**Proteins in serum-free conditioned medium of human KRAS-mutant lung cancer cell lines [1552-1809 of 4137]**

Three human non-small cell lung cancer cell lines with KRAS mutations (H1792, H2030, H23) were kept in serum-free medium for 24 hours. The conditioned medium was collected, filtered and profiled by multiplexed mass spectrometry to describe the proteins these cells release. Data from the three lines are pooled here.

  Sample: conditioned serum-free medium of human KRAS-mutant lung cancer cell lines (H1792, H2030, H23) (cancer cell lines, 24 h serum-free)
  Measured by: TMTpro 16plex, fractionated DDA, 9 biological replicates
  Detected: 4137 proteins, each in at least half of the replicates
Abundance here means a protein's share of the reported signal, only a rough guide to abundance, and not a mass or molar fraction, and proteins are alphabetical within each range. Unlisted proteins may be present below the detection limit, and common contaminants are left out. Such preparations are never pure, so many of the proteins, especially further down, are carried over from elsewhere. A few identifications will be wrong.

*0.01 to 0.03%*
ABHD14B (Putative protein-lysine deacylase ABHD14B) [Q96IU4]: known location: cytoplasm and nucleus; ACP1 (Low molecular weight phosphotyrosine protein phosphatase) [P24666]: known location: cytoplasm; ADI1 (Acireductone dioxygenase) [Q9BV57]: known location: cytoplasm and nucleus; AHCTF1 (Protein ELYS) [Q8WYP5]: known location: cytoplasm and nucleus; ANXA11 (Annexin A11) [P50995]: known location: cytoplasm and melanosome; ANXA3 (Annexin A3) [P12429]; APIP (Methylthioribulose-1-phosphate dehydratase) [Q96GX9]: known location: cytoplasm; AREG (Amphiregulin) [P15514]: known location: membrane; ARPC5L (Actin-related protein 2/3 complex subunit 5-like protein) [Q9BPX5]: known location: cytoplasm and cytoskeleton; ATG3 (Ubiquitin-like-conjugating enzyme ATG3) [Q9NT62]: known location: cytoplasm; ATP5PF (ATP synthase peripheral stalk subunit F6, mitochondrial) [P18859]: known location: mitochondrion; AZGP1 (Zinc-alpha-2-glycoprotein) [P25311]: known location: secreted; B3GNT3 (N-acetyllactosaminide beta-1,3-N-acetylglucosaminyltransferase 3) [Q9Y2A9]: known location: Golgi; B4GALT4 (Beta-1,4-galactosyltransferase 4) [O60513]: known location: Golgi and secreted; B4GAT1 (Beta-1,4-glucuronyltransferase 1) [O43505]: known location: Golgi; BAIAP2L1 (BAR/IMD domain-containing adapter protein 2-like 1) [Q9UHR4]: known location: cytoplasm and cytoskeleton; BANF1 (Barrier-to-autointegration factor) [O75531]: known location: nucleus and chromosome; BCAT2 (Branched-chain-amino-acid aminotransferase, mitochondrial) [O15382]: known location: mitochondrion; BOLA2 (BolA-like protein 2) [Q9H3K6]: known location: cytoplasm and nucleus; BOP1 (Ribosome biogenesis protein BOP1) [Q14137]: known location: nucleus and nucleolus; BYSL (Bystin) [Q13895]: known location: cytoplasm and nucleus.
CARM1 (Histone-arginine methyltransferase CARM1) [Q86X55]: known location: nucleus and cytoplasm; CAV1 (Caveolin-1) [Q03135]: known location: Golgi and cell membrane; CBR3 (Carbonyl reductase [NADPH] 3) [O75828]: known location: cytoplasm; CBS (Cystathionine beta-synthase-like protein) [P0DN79]; CCDC50 (Coiled-coil domain-containing protein 50) [Q8IVM0]: known location: cytoplasm; CD2BP2 (CD2 antigen cytoplasmic tail-binding protein 2) [O95400]: known location: cytoplasm and nucleus; CD55 (Complement decay-accelerating factor) [P08174]: known location: cell membrane and secreted; CDC42 (Cell division control protein 42 homolog) [P60953]: known location: cell membrane and cytoplasm; CDH11 (Cadherin-11) [P55287]: known location: cell membrane; CDH3 (Cadherin-3) [P22223]: known location: cell membrane; CDH4 (Cadherin-4) [P55283]: known location: cell membrane; CDK11B (Cyclin-dependent kinase 11B) [P21127]: known location: cytoplasm and nucleus; CEP55 (Centrosomal protein of 55 kDa) [Q53EZ4]: known location: cytoplasm and cytoskeleton; CETN2 (Centrin-2) [P41208]: known location: cytoplasm and cytoskeleton; CGREF1 (Cell growth regulator with EF hand domain protein 1) [Q99674]: known location: secreted; CHMP1A (Charged multivesicular body protein 1a) [Q9HD42]: known location: cytoplasm and endosome membrane; CKB (Creatine kinase B-type) [P12277]: known location: cytoplasm and cytosol; CKMT1A (Creatine kinase U-type, mitochondrial) [P12532]: known location: mitochondrion; CNP (2',3'-cyclic-nucleotide 3'-phosphodiesterase) [P09543]: known location: membrane and melanosome; COL8A1 (Collagen alpha-1(VIII) chain) [P27658]: known location: secreted and extracellular space; COPZ1 (Coatomer subunit zeta-1) [P61923]: known location: cytoplasm and Golgi.
COX6B1 (Cytochrome c oxidase subunit 6B1) [P14854]: known location: mitochondrion; CPD (Carboxypeptidase D) [O75976]: known location: cell membrane; CPNE1 (Copine-1) [Q99829]: known location: nucleus and cytoplasm; CRABP2 (Cellular retinoic acid-binding protein 2) [P29373]: known location: cytoplasm and endoplasmic reticulum; CSNK2A2 (Casein kinase II subunit alpha') [P19784]: known location: nucleus and cytoplasm; CTR9 (RNA polymerase-associated protein CTR9 homolog) [Q6PD62]: known location: nucleus; CXCL1 (Growth-regulated alpha protein) [P09341]: known location: secreted; DCBLD2 (Discoidin, CUB and LCCL domain-containing protein 2) [Q96PD2]: known location: membrane; DCUN1D1 (DCN1-like protein 1) [Q96GG9]: known location: nucleus and cytoplasm; DDB2 (DNA damage-binding protein 2) [Q92466]: known location: nucleus and chromosome; DNAJC2 (DnaJ homolog subfamily C member 2) [Q99543]: known location: nucleus and cytoplasm; DNAJC3 (DnaJ homolog subfamily C member 3) [Q13217]: known location: endoplasmic reticulum; DNASE2 (Deoxyribonuclease-2-alpha) [O00115]: known location: lysosome; DUSP3 (Dual specificity protein phosphatase 3) [P51452]: known location: nucleus and cytoplasm; DYNC1LI1 (Cytoplasmic dynein 1 light intermediate chain 1) [Q9Y6G9]: known location: cytoplasm and chromosome; DYNC1LI2 (Cytoplasmic dynein 1 light intermediate chain 2) [O43237]: known location: cytoplasm and cytoskeleton; DYNLL1 (Dynein light chain 1, cytoplasmic) [P63167]: known location: cytoplasm and cytoskeleton; EFNB1 (Ephrin-B1) [P98172]: known location: cell membrane and membrane raft; EHD4 (EH domain-containing protein 4) [Q9H223]: known location: early endosome membrane and recycling endosome membrane; EIF4E (Eukaryotic translation initiation factor 4E) [P06730]: known location: cytoplasm and p-body; ENSEMBL:ENSBTAP00000016046 ((Bos taurus) similar to fibulin-1 C isoform 1).
ENSEMBL:ENSBTAP00000018229 ((Bos taurus) 54 kDa protein); EPHB2 (Ephrin type-B receptor 2) [P29323]: known location: cell membrane and cell projection; ERAP2 (Endoplasmic reticulum aminopeptidase 2) [Q6P179]: known location: endoplasmic reticulum; ERBIN (Erbin) [Q96RT1]: known location: cell junction and hemidesmosome; ERP44 (Endoplasmic reticulum resident protein 44) [Q9BS26]: known location: endoplasmic reticulum; ESF1 (ESF1 homolog) [Q9H501]: known location: nucleus and nucleolus; EXOSC2 (Exosome complex component RRP4) [Q13868]: known location: cytoplasm and nucleus; EXOSC7 (Exosome complex component RRP42) [Q15024]: known location: nucleus and nucleolus; EXTL2 (Exostosin-like 2) [Q9UBQ6]: known location: endoplasmic reticulum and secreted; FAM107B (Protein FAM107B) [Q9H098]; FAM136A (Protein FAM136A) [Q96C01]; FAM20C (Extracellular serine/threonine protein kinase FAM20C) [Q8IXL6]: known location: Golgi and secreted; FAM98B (Protein FAM98B) [Q52LJ0]: known location: nucleus and cytoplasm; FERMT3 (Fermitin family homolog 3) [Q86UX7]: known location: cell projection and podosome; FKBP2 (Peptidyl-prolyl cis-trans isomerase FKBP2) [P26885]: known location: endoplasmic reticulum; FKBP5 (Peptidyl-prolyl cis-trans isomerase FKBP5) [Q13451]: known location: cytoplasm and nucleus; FST (Follistatin) [P19883]: known location: secreted and nucleus; GALM (Galactose mutarotase) [Q96C23]: known location: cytoplasm; GCNT2 (N-acetyllactosaminide beta-1,6-N-acetylglucosaminyl-transferase) [Q8N0V5]: known location: Golgi; GET3 (ATPase GET3) [O43681]: known location: cytoplasm and endoplasmic reticulum; GIPC1 (PDZ domain-containing protein GIPC1) [O14908]: known location: cytoplasm and membrane.
GNAS (Guanine nucleotide-binding protein G(s) subunit alpha isoforms XLas) [Q5JWF2]: known location: cell membrane and apical cell membrane; GNPNAT1 (Glucosamine 6-phosphate N-acetyltransferase) [Q96EK6]: known location: Golgi and endosome membrane; GORASP2 (Golgi reassembly-stacking protein 2) [Q9H8Y8]: known location: Golgi and endoplasmic reticulum; GRHPR (Glyoxylate reductase/hydroxypyruvate reductase) [Q9UBQ7]; GTF2A1 (Transcription initiation factor IIA subunit 1) [P52655]: known location: nucleus; GTF2F1 (General transcription factor IIF subunit 1) [P35269]: known location: nucleus; GYS1 (Glycogen [starch] synthase, muscle) [P13807]; H3-7 (Histone H3-7) [Q5TEC6]: known location: nucleus and chromosome; HIBADH (3-hydroxyisobutyrate dehydrogenase, mitochondrial) [P31937]: known location: mitochondrion; HINT1 (Adenosine 5'-monophosphoramidase HINT1) [P49773]: known location: cytoplasm and nucleus; HLA-C (HLA class I histocompatibility antigen, C alpha chain) [P10321]: known location: cell membrane and endoplasmic reticulum; HMOX2 (Heme oxygenase 2) [P30519]: known location: microsome membrane and endoplasmic reticulum; HSD17B4 (Peroxisomal multifunctional enzyme type 2) [P51659]: known location: peroxisome; HSPA2 (Heat shock-related 70 kDa protein 2) [P54652]: known location: cytoplasm and cytoskeleton; HSPBP1 (Hsp70-binding protein 1) [Q9NZL4]; IMMT (MICOS complex subunit MIC60) [Q16891]: known location: mitochondrion; INHBA (Inhibin beta A chain) [P08476]: known location: secreted; IRGQ (Immunity-related GTPase family Q protein) [Q8WZA9]: known location: lysosome and cytoplasmic vesicle; ISG15 (Ubiquitin-like protein ISG15) [P05161]: known location: cytoplasm and secreted; ITGAV (Integrin alpha-V) [P06756]: known location: cell membrane and cell junction; KIF23 (Kinesin-like protein KIF23) [Q02241]: known location: nucleus and cytoplasm.
KIFBP (KIF-binding protein) [Q96EK5]: known location: cytoplasm and cytoskeleton; KPNA4 (Importin subunit alpha-3) [O00629]: known location: cytoplasm and nucleus; LARP4B (La-related protein 4B) [Q92615]: known location: cytoplasm and cytosol; LIPA (Lysosomal acid lipase/cholesteryl ester hydrolase) [P38571]: known location: lysosome; LIPG (Endothelial lipase) [Q9Y5X9]: known location: secreted; LNPEP (Leucyl-cystinyl aminopeptidase) [Q9UIQ6]: known location: cell membrane and secreted; LOX (Protein-lysine 6-oxidase) [P28300]: known location: secreted and extracellular space; LPP (Lipoma-preferred partner) [Q93052]: known location: nucleus and cytoplasm; LRG1 (Leucine-rich alpha-2-glycoprotein) [P02750]: known location: secreted; LRPAP1 (Alpha-2-macroglobulin receptor-associated protein) [P30533]: known location: rough endoplasmic reticulum lumen and endoplasmic reticulum; LSM7 (U6 snRNA-associated Sm-like protein LSm7) [Q9UK45]: known location: nucleus; LYAR (Cell growth-regulating nucleolar protein) [Q9NX58]: known location: nucleus and nucleolus; MAN1B1 (Endoplasmic reticulum mannosyl-oligosaccharide 1,2-alpha-mannosidase) [Q9UKM7]: known location: endoplasmic reticulum; MAP2 (Microtubule-associated protein 2) [P11137]: known location: cytoplasm and cytoskeleton; MAP2K1 (Dual specificity mitogen-activated protein kinase kinase 1) [Q02750]: known location: cytoplasm and cytoskeleton; MAP7D1 (MAP7 domain-containing protein 1) [Q3KQU3]: known location: cytoplasm and cytoskeleton; MCAM (Cell surface glycoprotein MUC18) [P43121]: known location: membrane; MESD (LRP chaperone MESD) [Q14696]: known location: endoplasmic reticulum; MOB4 (MOB-like protein phocein) [Q9Y3A3]: known location: cytoplasm and perinuclear region; MPRIP (Myosin phosphatase Rho-interacting protein) [Q6WCQ1]: known location: cytoplasm and cytoskeleton; MRC2 (C-type mannose receptor 2) [Q9UBG0]: known location: membrane.
MRI1 (Methylthioribose-1-phosphate isomerase) [Q9BV20]: known location: nucleus and cytoplasm; MUC5AC (Mucin-5AC) [P98088]: known location: secreted; MVD (Diphosphomevalonate decarboxylase) [P53602]: known location: cytoplasm; MYCBP (c-Myc-binding protein) [Q99417]: known location: cytoplasm and nucleus; MYO18A (Unconventional myosin-XVIIIa) [Q92614]: known location: Golgi and cytoplasm; NAA10 (N-alpha-acetyltransferase 10) [P41227]: known location: cytoplasm and nucleus; NAGK (N-acetyl-D-glucosamine kinase) [Q9UJ70]; NAT10 (RNA cytidine acetyltransferase) [Q9H0A0]: known location: nucleus and nucleolus; NBL1 (Neuroblastoma suppressor of tumorigenicity 1) [P41271]: known location: secreted; NCAPH (Condensin complex subunit 2) [Q15003]: known location: nucleus and cytoplasm; NDNF (Protein NDNF) [Q8TB73]: known location: secreted; NDUFAB1 (Acyl carrier protein, mitochondrial) [O14561]: known location: mitochondrion; NIFK (MKI67 FHA domain-interacting nucleolar phosphoprotein) [Q9BYG3]: known location: nucleus and nucleolus; NOL7 (U3 small nucleolar RNA-associated protein NOL7) [Q9UMY1]: known location: nucleus and nucleolus; NOP58 (Nucleolar protein 58) [Q9Y2X3]: known location: nucleus and nucleolus; NSRP1 (Nuclear speckle splicing regulatory protein 1) [Q9H0G5]: known location: nucleus; NTN4 (Netrin-4) [Q9HB63]: known location: secreted and extracellular space; NUDT1 (Oxidized purine nucleoside triphosphate hydrolase) [P36639]: known location: cytoplasm and cytosol; OAF (Out at first protein homolog) [Q86UD1]; OGFR (Opioid growth factor receptor) [Q9NZT2]: known location: cytoplasm and nucleus; OLFML3 (Olfactomedin-like protein 3) [Q9NRN5]: known location: secreted.
OSMR (Oncostatin-M-specific receptor subunit beta) [Q99650]: known location: membrane; OXSR1 (Serine/threonine-protein kinase OSR1) [O95747]: known location: cytoplasm; P4HA1 (Prolyl 4-hydroxylase subunit alpha-1) [P13674]: known location: endoplasmic reticulum; PAPSS1 (Bifunctional 3'-phosphoadenosine 5'-phosphosulfate synthase 1) [O43252]; PCBP2 (Poly(rC)-binding protein 2) [Q15366]: known location: nucleus and cytoplasm; PCK2 (Phosphoenolpyruvate carboxykinase [GTP], mitochondrial) [Q16822]: known location: mitochondrion; PCSK1N (ProSAAS) [Q9UHG2]: known location: secreted and Golgi; PDCL3 (Phosducin-like protein 3) [Q9H2J4]: known location: cytoplasm and perinuclear region; PDGFRL (Platelet-derived growth factor receptor-like protein) [Q15198]: known location: secreted; PDLIM4 (PDZ and LIM domain protein 4) [P50479]: known location: cytoplasm and cytoskeleton; PDS5A (Sister chromatid cohesion protein PDS5 homolog A) [Q29RF7]: known location: nucleus; PDS5B (Sister chromatid cohesion protein PDS5 homolog B) [Q9NTI5]: known location: nucleus; PFKL (ATP-dependent 6-phosphofructokinase, liver type) [P17858]: known location: cytoplasm; PHF6 (PHD finger protein 6) [Q8IWS0]: known location: nucleus and nucleolus; PICALM (Phosphatidylinositol-binding clathrin assembly protein) [Q13492]: known location: cell membrane and membrane; PIN1 (Peptidyl-prolyl cis-trans isomerase NIMA-interacting 1) [Q13526]: known location: nucleus and cytoplasm; PITHD1 (PITH domain-containing protein 1) [Q9GZP4]: known location: cytoplasm; PLRG1 (Pleiotropic regulator 1) [O43660]: known location: nucleus; POLR1C (DNA-directed RNA polymerases I and III subunit RPAC1) [O15160]: known location: nucleus and nucleolus; POLR2B (DNA-directed RNA polymerase II subunit RPB2) [P30876]: known location: nucleus; POLR2H (DNA-directed RNA polymerases I, II, and III subunit RPABC3) [P52434]: known location: nucleus and nucleolus.
POR (NADPH--cytochrome P450 reductase) [P16435]: known location: endoplasmic reticulum; PPA2 (Inorganic pyrophosphatase 2, mitochondrial) [Q9H2U2]: known location: mitochondrion; PPP1CA (Serine/threonine-protein phosphatase PP1-alpha catalytic subunit) [P62136]: known location: cytoplasm and nucleus; PPP1R2 (Protein phosphatase inhibitor 2) [P41236]; PPP1R8 (Nuclear inhibitor of protein phosphatase 1) [Q12972]: known location: nucleus and cytoplasm; PPP6C (Serine/threonine-protein phosphatase 6 catalytic subunit) [O00743]: known location: mitochondrion and cytoplasm; PQBP1 (Polyglutamine-binding protein 1) [O60828]: known location: nucleus and cytoplasmic granule; PRCC (Proline-rich protein PRCC) [Q92733]: known location: nucleus; PRKACA (cAMP-dependent protein kinase catalytic subunit alpha) [P17612]: known location: cytoplasm and cell membrane; PRPF31 (U4/U6 small nuclear ribonucleoprotein Prp31) [Q8WWY3]: known location: nucleus and cajal body; PTGFRN (Prostaglandin F2 receptor negative regulator) [Q9P2B2]: known location: endoplasmic reticulum and Golgi; PTPA (Serine/threonine-protein phosphatase 2A activator) [Q15257]: known location: cytoplasm and nucleus; PTPN12 (Tyrosine-protein phosphatase non-receptor type 12) [Q05209]: known location: cytoplasm and cell junction; PTRHD1 (Putative peptidyl-tRNA hydrolase PTRHD1) [Q6GMV3]; PXN (Paxillin) [P49023]: known location: cytoplasm and cytoskeleton; QDPR (Dihydropteridine reductase) [P09417]; RAB11FIP1 (Rab11 family-interacting protein 1) [Q6WKZ4]: known location: recycling endosome and cytoplasmic vesicle; RAB1B (Ras-related protein Rab-1B) [Q9H0U4]: known location: cytoplasm and membrane; RAB2A (Ras-related protein Rab-2A) [P61019]: known location: endoplasmic reticulum and melanosome; RAB6A (Ras-related protein Rab-6A) [P20340]: known location: Golgi and cytoplasmic vesicle; RABGGTA (Geranylgeranyl transferase type-2 subunit alpha) [Q92696].
RAC1 (Ras-related C3 botulinum toxin substrate 1) [P63000]: known location: cell membrane and melanosome; RANBP3 (Ran-binding protein 3) [Q9H6Z4]: known location: cytoplasm and nucleus; RAP1GDS1 (Rap1 GTPase-GDP dissociation stimulator 1) [P52306]: known location: cytoplasm and cytosol; RARRES1 (Retinoic acid receptor responder protein 1) [P49788]: known location: membrane and secreted; RBBP4 (Histone-binding protein RBBP4) [Q09028]: known location: nucleus and chromosome; RBM10 (RNA-binding protein 10) [P98175]: known location: nucleus; RBM28 (RNA-binding protein 28) [Q9NW13]: known location: nucleus and nucleolus; RCN3 (Reticulocalbin-3) [Q96D15]: known location: endoplasmic reticulum; REEP5 (Receptor expression-enhancing protein 5) [Q00765]: known location: endoplasmic reticulum and sarcoplasmic reticulum membrane; RNF40 (E3 ubiquitin-protein ligase BRE1B) [O75150]: known location: nucleus; RPAP3 (RNA polymerase II-associated protein 3) [Q9H6T3]; RPIA (Ribose-5-phosphate isomerase) [P49247]; RPL22 (Large ribosomal subunit protein eL22) [P35268]: known location: cytoplasm; RPL36 (Large ribosomal subunit protein eL36) [Q9Y3U8]: known location: cytoplasm and cytosol; RPL38 (Large ribosomal subunit protein eL38) [P63173]: known location: cytoplasm; RPLP1 (Large ribosomal subunit protein P1) [P05386]; RPP30 (Ribonuclease P protein subunit p30) [P78346]: known location: nucleus and nucleolus; RPS27A (Ubiquitin-ribosomal protein eS31 fusion protein) [P62979]: known location: cytoplasm and nucleus; RRP15 (RRP15-like protein) [Q9Y3B9]; RTN4 (Reticulon-4) [Q9NQC3]: known location: endoplasmic reticulum and cell membrane; SCRIB (Protein scribble homolog) [Q14160]: known location: cell membrane and cell junction.
SDHA (Succinate dehydrogenase [ubiquinone] flavoprotein subunit, mitochondrial) [P31040]: known location: mitochondrion; SEC16A (Protein transport protein Sec16A) [O15027]: known location: endoplasmic reticulum and Golgi; SEC22B (Vesicle-trafficking protein SEC22b) [O75396]: known location: endoplasmic reticulum and Golgi; SEC23IP (SEC23-interacting protein) [Q9Y6Y8]: known location: cytoplasmic vesicle and copii-coated vesicle membrane; SF3B4 (Splicing factor 3B subunit 4) [Q15427]: known location: nucleus; SIL1 (Nucleotide exchange factor SIL1) [Q9H173]: known location: endoplasmic reticulum; SMARCC1 (SWI/SNF complex subunit SMARCC1) [Q92922]: known location: nucleus and cytoplasm; SNAP23 (Synaptosomal-associated protein 23) [O00161]: known location: cell membrane and synapse; SNRPB2 (U2 small nuclear ribonucleoprotein B'') [P08579]: known location: nucleus; SNRPE (Small nuclear ribonucleoprotein E) [P62304]: known location: cytoplasm and cytosol; SNX1 (Sorting nexin-1) [Q13596]: known location: endosome membrane and Golgi; SNX6 (Sorting nexin-6) [Q9UNH7]: known location: early endosome and early endosome membrane; SON (Protein SON) [P18583]: known location: nucleus; SRA1 (Steroid receptor RNA activator 1) [Q9HD15]: known location: nucleus and cytoplasm; SRSF4 (Serine/arginine-rich splicing factor 4) [Q08170]: known location: nucleus; STAG2 (Cohesin subunit SA-2) [Q8N3U4]: known location: nucleus and chromosome; STAMBP (STAM-binding protein) [O95630]: known location: nucleus and membrane; SVIL (Supervillin) [O95425]: known location: cell membrane and cytoplasm; TACC3 (Transforming acidic coiled-coil-containing protein 3) [Q9Y6A5]: known location: cytoplasm and cytoskeleton; TBL1XR1 (F-box-like/WD repeat-containing protein TBL1XR1) [Q9BZK7]: known location: nucleus; TCEAL4 (Transcription elongation factor A protein-like 4) [Q96EI5]: known location: nucleus.
TFAM (Transcription factor A, mitochondrial) [Q00059]: known location: mitochondrion; THSD4 (Thrombospondin type-1 domain-containing protein 4) [Q6ZMP0]: known location: secreted and extracellular space; TIGAR (Fructose-2,6-bisphosphatase TIGAR) [Q9NQ88]: known location: cytoplasm and nucleus; TIMM10 (Mitochondrial import inner membrane translocase subunit Tim10) [P62072]: known location: mitochondrion; TKFC (Triokinase/FMN cyclase) [Q3LXA3]; TMA7 (Translation machinery-associated protein 7) [Q9Y2S6]; TMEM132A (Transmembrane protein 132A) [Q24JP5]: known location: Golgi and endoplasmic reticulum; TNFRSF11B (Tumor necrosis factor receptor superfamily member 11B) [O00300]: known location: secreted; TNFRSF12A (Tumor necrosis factor receptor superfamily member 12A) [Q9NP84]: known location: membrane; TNPO3 (Transportin-3) [Q9Y5L0]: known location: nucleus and cytoplasm; TOMM34 (Mitochondrial import receptor subunit TOM34) [Q15785]: known location: cytoplasm and mitochondrion; TOP2B (DNA topoisomerase 2-beta) [Q02880]: known location: nucleus and nucleolus; TRA2A (Transformer-2 protein homolog alpha) [Q13595]: known location: nucleus; TRIP10 (Cdc42-interacting protein 4) [Q15642]: known location: cytoplasm and cytoskeleton; TRMT6 (tRNA (adenine(58)-N(1))-methyltransferase non-catalytic subunit TRM6) [Q9UJA5]: known location: nucleus; TUBB6 (Tubulin beta-6 chain) [Q9BUF5]: known location: cytoplasm and cytoskeleton; UBE2C (Ubiquitin-conjugating enzyme E2 C) [O00762]; UBFD1 (Ubiquitin domain-containing protein UBFD1) [O14562]; UBL4A (Ubiquitin-like protein 4A) [P11441]: known location: cytoplasm and cytosol; UCHL3 (Ubiquitin carboxyl-terminal hydrolase isozyme L3) [P15374]: known location: cytoplasm; UFC1 (Ubiquitin-fold modifier-conjugating enzyme 1) [Q9Y3C8].
UXS1 (UDP-glucuronic acid decarboxylase 1) [Q8NBZ7]: known location: Golgi; VWA1 (von Willebrand factor A domain-containing protein 1) [Q6PCB0]: known location: secreted and extracellular space; WDR44 (WD repeat-containing protein 44) [Q5JSH3]: known location: cytoplasm and cytosol; WDR77 (Methylosome protein WDR77) [Q9BQA1]: known location: nucleus and cytoplasm; ZNF185 (Zinc finger protein 185) [O15231]: known location: cytoplasm and cytoskeleton; ZNF638 (Zinc finger protein 638) [Q14966]: known location: nucleus.